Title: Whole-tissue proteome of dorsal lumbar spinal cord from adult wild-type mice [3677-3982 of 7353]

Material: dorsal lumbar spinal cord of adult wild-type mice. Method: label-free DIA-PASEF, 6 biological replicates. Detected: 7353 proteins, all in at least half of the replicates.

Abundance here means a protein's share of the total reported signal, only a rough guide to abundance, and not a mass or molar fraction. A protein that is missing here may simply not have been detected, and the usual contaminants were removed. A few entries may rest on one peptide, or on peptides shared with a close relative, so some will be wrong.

E3 ubiquitin-protein ligase HACE1 (Hace1)  28 ppm
Protein deacetylase HDAC6 (Hdac6)  28 ppm
Pre-mRNA 3'-end-processing factor FIP1 (Fip1l1)  28 ppm
ADP-ribose pyrophosphatase, mitochondrial (Nudt9)  28 ppm
Ubiquitin-conjugating enzyme E2 Q1 (Ube2q1)  28 ppm
Outer kinetochore KNL1 complex subunit KNL1 (Knl1)  28 ppm, found in 5 of 6
Cerebellin-1 (Cbln1/Cbln2)  28 ppm, found in 5 of 6
Protein tweety homolog 2 (Ttyh2)  28 ppm
Golgin subfamily A member 4 (Golga4)  28 ppm
Protein jagunal homolog 1 (Jagn1)  28 ppm
Nectin-1 (Nectin1)  28 ppm
SPRY domain-containing protein 7 (Spryd7)  28 ppm
Golgi phosphoprotein 3 (Golph3)  28 ppm
Deoxyribonuclease TATDN1 (Tatdn1)  28 ppm
Acyl-CoA dehydrogenase family member 11 (Acad11)  28 ppm
Shootin-1 (Shtn1)  28 ppm
Sodium-dependent proline transporter (Slc6a7)  28 ppm
von Willebrand factor A domain-containing protein 1 (Vwa1)  28 ppm
Inositol hexakisphosphate and diphosphoinositol-pentakisphosphate kinase 2 (Ppip5k2)  28 ppm
Sorting nexin-7 (Snx7)  28 ppm
Protein TANC1 (Tanc1)  28 ppm
Adaptin ear-binding coat-associated protein 2 (Necap2)  28 ppm
Kinesin light chain 4 (Klc4)  28 ppm
N-terminal kinase-like protein (Scyl1)  28 ppm
Small ribosomal subunit protein bS21m (Mrps21)  28 ppm
Mitochondrial antiviral-signaling protein (Mavs)  28 ppm
Extended synaptotagmin-2 (Esyt2)  28 ppm
Fatty-acid amide hydrolase 1 (Faah)  28 ppm
Thioredoxin-like protein 4A (Txnl4a)  28 ppm
Vacuolar protein sorting-associated protein 8 homolog (Vps8)  28 ppm
Atlastin-2 (Atl2)  28 ppm
BAR/IMD domain-containing adapter protein 2 (Baiap2)  28 ppm
Girdin (Ccdc88a)  28 ppm
Metastasis-associated protein MTA2 (Mta2)  28 ppm
Enhancer of mRNA-decapping protein 3 (Edc3)  28 ppm
Glutathione S-transferase theta-1 (Gstt1)  28 ppm
Phagosome assembly factor 1 (Phaf1)  28 ppm
Syntaxin-16 (Stx16)  28 ppm
MOB kinase activator 1A (Mob1a/Mob1b)  28 ppm
Ubiquitin-associated domain-containing protein 2 (Ubac2)  28 ppm
Merlin (Nf2)  28 ppm
Ubiquitin-associated and SH3 domain-containing protein B (Ubash3b)  28 ppm
Sodium-dependent phosphate transporter 1 (Slc20a1)  28 ppm
Plexin-B2 (Plxnb2)  28 ppm
Testis-expressed protein 264 homolog (Tex264)  28 ppm
A-kinase anchor protein 10, mitochondrial (Akap10)  28 ppm
Glypican-5 (Gpc5)  28 ppm
Choline-phosphate cytidylyltransferase B (Pcyt1b)  28 ppm
MINDY3  28 ppm
Luc7-like protein 3 (Luc7l3)  28 ppm
Sphingosine kinase 2 (Sphk2)  28 ppm
Endoplasmic reticulum lectin 1 (Erlec1)  27 ppm
VPS9 domain-containing protein 1 (Vps9d1)  27 ppm
Fanconi-associated nuclease 1 (Fan1)  27 ppm
RWD domain-containing protein 4 (Rwdd4)  27 ppm
Sodium channel regulatory subunit beta-4 (Scn4b)  27 ppm
Beta/gamma crystallin domain-containing protein 3 (Crybg3)  27 ppm
FAST kinase domain-containing protein 4 (Tbrg4)  27 ppm
Rho guanine nucleotide exchange factor 12 (Arhgef12)  27 ppm
Protein ELFN1 (Elfn1)  27 ppm
Acyl-CoA dehydrogenase family member 10 (Acad10)  27 ppm
Apoptotic chromatin condensation inducer in the nucleus (Acin1)  27 ppm
Brefeldin A-inhibited guanine nucleotide-exchange protein 3 (Arfgef3)  27 ppm
A-type voltage-gated potassium channel KCND2 (Kcnd2)  27 ppm
PRKCA-binding protein (Pick1)  27 ppm
HBS1-like protein (Hbs1l)  27 ppm
Cystathionine beta-synthase (Cbs)  27 ppm
Transmembrane protein 143 (Tmem143)  27 ppm
von Willebrand factor (Vwf)  27 ppm
Kinesin-associated protein 3 (Kifap3)  27 ppm
Uncharacterized protein C6orf47 homolog (D17h6s53e)  27 ppm
Partner of Y14 and mago (Pym1)  27 ppm
Prostatic acid phosphatase (Acp3)  27 ppm
ATP-binding cassette sub-family B member 10, mitochondrial (Abcb10)  27 ppm
Kelch repeat and BTB domain-containing protein 3 (Kbtbd3)  27 ppm
WD repeat-containing protein 41 (Wdr41)  27 ppm
Hematopoietic progenitor cell antigen CD34 (Cd34)  27 ppm
Coiled-coil domain-containing protein 136 (Ccdc136)  27 ppm
GTP-binding protein 1 (Gtpbp1)  27 ppm
Calcium load-activated calcium channel (Tmco1)  27 ppm
Mitoguardin 2 (Miga2)  27 ppm
Katanin p80 WD40 repeat-containing subunit B1 (Katnb1)  27 ppm
CDGSH iron-sulfur domain-containing protein 2 (Cisd2)  27 ppm
Large ribosomal subunit protein mL38 (Mrpl38)  27 ppm
CREB-regulated transcription coactivator 1 (Crtc1)  27 ppm
Serine hydroxymethyltransferase, cytosolic (Shmt1/Shmt2)  27 ppm, found in 5 of 6
Peptidyl-prolyl cis-trans isomerase FKBP5 (Fkbp5)  27 ppm
Serine/threonine-protein kinase Nek9 (Nek9)  27 ppm
Serine/threonine-protein kinase TBK1 (Tbk1)  27 ppm
Threonine synthase-like 2 (Thnsl2)  27 ppm
SRSF protein kinase 1 (Srpk1/Srpk2)  27 ppm
COP9 signalosome complex subunit 7b (Cops7b)  27 ppm
Myb-binding protein 1A (Mybbp1a)  27 ppm
Arginine-hydroxylase NDUFAF5, mitochondrial (Ndufaf5)  27 ppm
Riboflavin kinase (Rfk)  27 ppm
PH and SEC7 domain-containing protein 2 (Psd2)  27 ppm
Ectonucleoside triphosphate diphosphohydrolase 5 (Entpd5)  27 ppm
Transmembrane protein 263 (Tmem263)  27 ppm
ATP-binding cassette sub-family D member 2 (Abcd2)  27 ppm
Threonine--tRNA ligase, mitochondrial (Tars2)  27 ppm
Large ribosomal subunit protein bL19m (Mrpl19)  27 ppm
Contactin-4 (Cntn4)  27 ppm
RIMS-binding protein 2 (Rimbp2)  27 ppm
CUGBP Elav-like family member 1 (Celf1)  27 ppm
Disks large-associated protein 3 (Dlgap3)  27 ppm
Actin-binding LIM protein 3 (Ablim3)  27 ppm
Ankyrin repeat domain-containing protein 46 (Ankrd46)  27 ppm
FK506-binding protein 15 (Fkbp15)  27 ppm
Protein spire homolog 1 (Spire1)  27 ppm
N-alpha-acetyltransferase 30 (Naa30)  27 ppm
Synaptotagmin-like protein 2 (Sytl2)  27 ppm
E3 ubiquitin-protein ligase UBR1 (Ubr1)  27 ppm
Zinc finger FYVE domain-containing protein 1 (Zfyve1)  27 ppm
Alpha-mannosidase 2C1 (Man2c1)  27 ppm
Seipin (Bscl2)  27 ppm
Bifunctional epoxide hydrolase 2 (Ephx2)  27 ppm
Transformer-2 protein homolog alpha (Tra2a)  27 ppm
Golgi-resident adenosine 3',5'-bisphosphate 3'-phosphatase (Bpnt2)  27 ppm
Double C2-like domain-containing protein alpha (Doc2a)  27 ppm
Mitochondrial import inner membrane translocase subunit TIM16 (Pam16)  27 ppm
Translation machinery-associated protein 7 (Tma7)  27 ppm
Diacylglycerol kinase iota (Dgki)  27 ppm
Developmentally-regulated GTP-binding protein 1 (Drg1)  27 ppm
Small ribosomal subunit protein mS33 (Mrps33)  27 ppm, found in 5 of 6
Vesicle transport protein USE1 (Use1)  27 ppm
Nardilysin (Nrdc)  27 ppm
17S U2 SnRNP complex component HTATSF1 (Htatsf1)  27 ppm
Calcium-transporting ATPase type 2C member 1 (Atp2c1)  27 ppm
Spliceosome associated factor 3, U4/U6 recycling protein (Sart3)  27 ppm
Protein MON2 homolog (Mon2)  27 ppm
WD40 repeat-containing protein SMU1 (Smu1)  27 ppm
Ubiquitin conjugation factor E4 A (Ube4a)  26 ppm
Cysteine sulfinic acid decarboxylase (Csad)  26 ppm
A-kinase anchor protein 8-like (Akap8l)  26 ppm
Pituitary adenylate cyclase-activating polypeptide type I receptor (Adcyap1r1)  26 ppm
Inositol hexakisphosphate and diphosphoinositol-pentakisphosphate kinase 1 (Ppip5k1/Ppip5k2)  26 ppm
SRSF protein kinase 2 (Srpk2)  26 ppm
Protein SCO1 homolog, mitochondrial (Sco1)  26 ppm
Proline-rich transmembrane protein 3 (Prrt3)  26 ppm
Cytoplasmic dynein 2 intermediate chain 2 (Dync2i2)  26 ppm
Transmembrane protein 245 (Tmem245)  26 ppm
Erbin (Erbin)  26 ppm
H/ACA ribonucleoprotein complex subunit 1 (Gar1)  26 ppm
Apical junction component 1 homolog (Ajm1)  26 ppm
ATP synthase mitochondrial F1 complex assembly factor 2 (Atpaf2)  26 ppm
GDNF family receptor alpha-1 (Gfra1)  26 ppm
Divergent protein kinase domain 1B (Dipk1b)  26 ppm
E3 ubiquitin-protein ligase RNF126 (Rnf126)  26 ppm
Cleavage and polyadenylation specificity factor subunit 7 (Cpsf7)  26 ppm
Large ribosomal subunit protein uL29m (Mrpl47)  26 ppm
Vinexin (Sorbs3)  26 ppm
Mitochondrial potassium channel (Ccdc51)  26 ppm
OCIA domain-containing protein 2 (Ociad2)  26 ppm
MAP/microtubule affinity-regulating kinase 4 (Mark4)  26 ppm
Nuclear mitotic apparatus protein 1 (Numa1)  26 ppm
WD repeat-containing protein 44 (Wdr44)  26 ppm
Clavesin-2 (Clvs2)  26 ppm
E3 ubiquitin-protein ligase listerin (Ltn1)  26 ppm
Solute carrier family 23 member 2 (Slc23a2)  26 ppm
WASH complex subunit 5 (Washc5)  26 ppm
Large ribosomal subunit protein uL1m (Mrpl1)  26 ppm
Cannabinoid receptor 1 (Cnr1)  26 ppm
Voltage-dependent L-type calcium channel subunit beta-3 (Cacnb3)  26 ppm
Small ribosomal subunit protein mS29 (Dap3)  26 ppm
Tubulin alpha chain-like 3 (Tubal3)  26 ppm
Protein pelota homolog (Pelo)  26 ppm
Membrane-associated phosphatidylinositol transfer protein 2 (Pitpnm2)  26 ppm
Palmitoyl thioesterase CPT1C (Cpt1c)  26 ppm
Copine-2 (Cpne2)  26 ppm
Sulfite oxidase, mitochondrial (Suox)  26 ppm
Protein PALS1 (Pals1)  26 ppm
Transforming acidic coiled-coil-containing protein 1 (Tacc1)  26 ppm
Gamma-tubulin complex component 2 (Tubgcp2)  26 ppm
Transmembrane protease serine 5 (Tmprss5)  26 ppm
NLR family member X1 (Nlrx1)  26 ppm
Long-chain fatty acid transport protein 2 (Slc27a2)  26 ppm
Sarcospan (Sspn)  26 ppm
Tyrosine-protein kinase JAK1 (Jak1)  26 ppm
Mineralization regulator ANKH (Ankh)  26 ppm
Phosphatidylinositol-3-phosphate phosphatase MTMR1 (Mtmr1)  26 ppm
Small ribosomal subunit protein uS11m (Mrps11)  26 ppm
Outer kinetochore KNL1 complex subunit ZWINT (Zwint)  26 ppm
Serine/threonine-protein kinase LMTK3 (Lmtk3)  26 ppm
Cap-specific mRNA (nucleoside-2'-O-)-methyltransferase 1 (Cmtr1)  26 ppm
Coiled-coil domain-containing protein 90B, mitochondrial (Ccdc90b)  26 ppm
Carnosine synthase 1 (Carns1)  26 ppm
Large ribosomal subunit protein mL53 (Mrpl53)  26 ppm
Nuclear pore complex protein Nup85 (Nup85)  26 ppm
Transmembrane and ubiquitin-like domain-containing protein 1 (Tmub1)  26 ppm
Protein FAM185A (Fam185a)  26 ppm
STARD3 N-terminal-like protein (Stard3nl)  26 ppm
Aminopeptidase N (Anpep)  26 ppm
TGF-beta-activated kinase 1 and MAP3K7-binding protein 1 (Tab1)  26 ppm
Ubiquitin carboxyl-terminal hydrolase 4 (Usp4)  26 ppm
EEF1A lysine methyltransferase 1 (Eef1akmt1)  26 ppm
Distal membrane-arm assembly complex protein 1 (Dmac1)  26 ppm
Protein-lysine N-trimethyltransferase SMYD5 (Smyd5)  26 ppm
Peptidyl-prolyl cis-trans isomerase G (Ppig)  26 ppm
Phosphorylase b kinase gamma catalytic chain, skeletal muscle/heart isoform (Phkg1)  26 ppm
Phospholipid-transporting ATPase ABCA1 (Abca1)  26 ppm
Hsp70-binding protein 1 (Hspbp1)  26 ppm
E3 ubiquitin-protein ligase HECTD3 (Hectd3)  26 ppm
Nuclear receptor corepressor 2 (Ncor2)  26 ppm
Cell division cycle 5-like protein (Cdc5l)  26 ppm
Multiple inositol polyphosphate phosphatase 1 (Minpp1)  26 ppm
Transcription elongation regulator 1 (Tcerg1)  26 ppm
Ethanolaminephosphotransferase 1 (Selenoi)  26 ppm, found in 4 of 6
BRISC and BRCA1-A complex member 2 (Babam2)  26 ppm
Armadillo repeat-containing X-linked protein 2 (Armcx2)  26 ppm
MAGUK p55 subfamily member 3 (Mpp3)  26 ppm
Diacylglycerol kinase delta (Dgkd)  26 ppm
Phosphatidylinositol 4,5-bisphosphate 5-phosphatase A (Inpp5j)  26 ppm
Large ribosomal subunit protein uL4m (Mrpl4)  26 ppm
Methylthioribulose-1-phosphate dehydratase (Apip)  26 ppm
Sortilin-related receptor (Sorl1)  26 ppm
ATP-dependent RNA helicase DDX42 (Ddx42)  26 ppm
ADP-ribosylation factor-binding protein GGA1 (Gga1)  26 ppm
Signal transducer and activator of transcription 2 (Stat2)  26 ppm
SUN domain-containing protein 2 (Sun2)  26 ppm
Soga1  26 ppm
Polymerase delta-interacting protein 2 (Poldip2)  26 ppm
Gap junction gamma-2 protein (Gjc2)  26 ppm
Serine/threonine-protein kinase N1 (Pkn1)  26 ppm
Mitogen-activated protein kinase kinase kinase kinase 5 (Map4k5)  25 ppm
P2Y purinoceptor 1 (P2ry1)  25 ppm
Methionine synthase (Mtr)  25 ppm
Ragulator complex protein LAMTOR3 (Lamtor3)  25 ppm
Serine/threonine-protein kinase WNK2 (Wnk2)  25 ppm
Ubiquitin-conjugating enzyme E2 H (Ube2h)  25 ppm
AP-1 complex subunit gamma-like 2 (Ap1g2)  25 ppm
Gigaxonin (Gan)  25 ppm
Vam6/Vps39-like protein (Vps39)  25 ppm
G-protein-signaling modulator 1 (Gpsm1)  25 ppm
Rab5 GDP/GTP exchange factor (Rabgef1)  25 ppm
OTU domain-containing protein 7A (Otud7a/Otud7b)  25 ppm
Deoxynucleoside triphosphate triphosphohydrolase SAMHD1 (Samhd1)  25 ppm
BAG family molecular chaperone regulator 2 (Bag2)  25 ppm
Solute carrier family 22 member 17 (Slc22a17)  25 ppm
Lysophosphatidic acid receptor 1 (Lpar1)  25 ppm
ATP synthase F(0) complex subunit a (Mtatp6)  25 ppm, found in 5 of 6
Signal transducing adapter molecule 2 (Stam2)  25 ppm
Craniofacial development protein 1 (Cfdp1)  25 ppm
Vacuolar fusion protein CCZ1 homolog (Ccz1)  25 ppm
Aminoacyl tRNA synthase complex-interacting multifunctional protein 2 (Aimp2)  25 ppm
LIM and senescent cell antigen-like-containing domain protein 1 (Lims1)  25 ppm
WW domain-binding protein 11 (Wbp11)  25 ppm
RCC1 and BTB domain-containing protein 1 (Rcbtb1)  25 ppm
Large ribosomal subunit protein mL64 (Gadd45gip1)  25 ppm
Anion exchange protein 3 (Slc4a3)  25 ppm
UDP-N-acetylhexosamine pyrophosphorylase (Uap1)  25 ppm
Phosphatidylinositol 4-phosphate 5-kinase type-1 alpha (Pip5k1a)  25 ppm
Dedicator of cytokinesis protein 4 (Dock4)  25 ppm
cAMP-regulated phosphoprotein 19 (Arpp19/Ensa)  25 ppm
Beclin-1 (Becn1)  25 ppm
BEN domain-containing protein 6 (Bend6)  25 ppm
Polypeptide N-acetylgalactosaminyltransferase 16 (Galnt16)  25 ppm
Collagen alpha-1(XV) chain (Col15a1)  25 ppm
Nuclear cap-binding protein subunit 1 (Ncbp1)  25 ppm
Protein Niban 2 (Niban2)  25 ppm
2-oxoisovalerate dehydrogenase subunit beta, mitochondrial (Bckdhb)  25 ppm
VPS35 endosomal protein-sorting factor-like (Vps35l)  25 ppm
Oxysterol-binding protein-related protein 8 (Osbpl8)  25 ppm
Putative mitochondrial transporter UCP3 (Ucp3)  25 ppm
Histone H2A type 2-C (H2ac20/Hist2h2aa1)  25 ppm
Complex I assembly factor TIMMDC1, mitochondrial (Timmdc1)  25 ppm
Mitogen-activated protein kinase kinase kinase kinase 2 (Map4k2)  25 ppm
APC membrane recruitment protein 2 (Amer2)  25 ppm
Serine/threonine-protein phosphatase 4 regulatory subunit 4 (Ppp4r4)  25 ppm
G-protein coupled receptor-associated protein LMBRD2 (Lmbrd2)  25 ppm
Bzw2  25 ppm
Centromere/kinetochore protein zw10 homolog (Zw10)  25 ppm
MAM domain-containing glycosylphosphatidylinositol anchor protein 2 (Mdga2)  25 ppm
Mitochondrial Rho GTPase 2 (Rhot2)  25 ppm
Uhrf1bp1l  25 ppm
SRA stem-loop-interacting RNA-binding protein, mitochondrial (Slirp)  25 ppm
[F-actin]-monooxygenase MICAL1 (Mical1)  25 ppm
Claudin domain-containing protein 1 (Cldnd1)  25 ppm
Cytochrome c oxidase subunit 4 isoform 2, mitochondrial (Cox4i2)  25 ppm
Serine/threonine-protein phosphatase 6 regulatory subunit 3 (Ppp6r3)  25 ppm
Transgelin (Tagln)  25 ppm
RNA-binding protein Musashi homolog 1 (Msi1)  25 ppm
Adenosine receptor A1 (Adora1)  25 ppm, found in 5 of 6
NAD-dependent protein deacetylase sirtuin-3 (Sirt3)  25 ppm
Dual serine/threonine and tyrosine protein kinase (Dstyk)  25 ppm
Fas apoptotic inhibitory molecule 1 (Faim)  25 ppm
Signal transducer and activator of transcription 5B (Stat5b)  25 ppm
Ras-related protein Rab-22A (Rab22a)  25 ppm
DOMON domain-containing protein FRRS1L (Frrs1l)  25 ppm
Target of rapamycin complex subunit LST8 (Mlst8)  25 ppm
Cytohesin-1 (Cyth1)  25 ppm
bMERB domain-containing protein 1 (Bmerb1)  25 ppm
UDP-glucose 4-epimerase (Gale)  25 ppm
Proton-coupled zinc antiporter SLC30A1 (Slc30a1)  25 ppm
G-protein coupled receptor-associated sorting protein 2 (Gprasp2)  25 ppm
KH domain-containing, RNA-binding, signal transduction-associated protein 3 (Khdrbs3)  25 ppm
Neuroendocrine protein 7B2 (Scg5)  25 ppm
Tensin-3 (Tns3)  25 ppm
ADP-dependent glucokinase (Adpgk)  25 ppm
Translation initiation factor IF-2, mitochondrial (Mtif2)  25 ppm
Equilibrative nucleoside transporter 1 (Slc29a1)  25 ppm
Dedicator of cytokinesis protein 7 (Dock7)  25 ppm
Ragulator complex protein LAMTOR5 (Lamtor5)  25 ppm
Gamma-butyrobetaine dioxygenase (Bbox1)  25 ppm
Kazrin (Kazn)  25 ppm
Guanine nucleotide exchange protein SMCR8 (Smcr8)  25 ppm
Vesicle transport through interaction with t-SNAREs homolog 1A (Vti1a)  25 ppm